# Lipoxin A4

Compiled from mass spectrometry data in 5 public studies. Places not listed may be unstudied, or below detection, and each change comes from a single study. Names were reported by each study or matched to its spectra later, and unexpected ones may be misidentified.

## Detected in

blood plasma (Homo sapiens) — 1 study
feces (Homo sapiens) — 1 study
C10 cells (Mus musculus) — 1 study
spleen (Mus musculus) — 1 study
blood plasma (Mus musculus) — 1 study

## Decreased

colorectal adenoma vs healthy controls [human feces]: 1.7-fold (n=30)
colorectal cancer vs healthy controls [human feces]: 2-fold (n=30)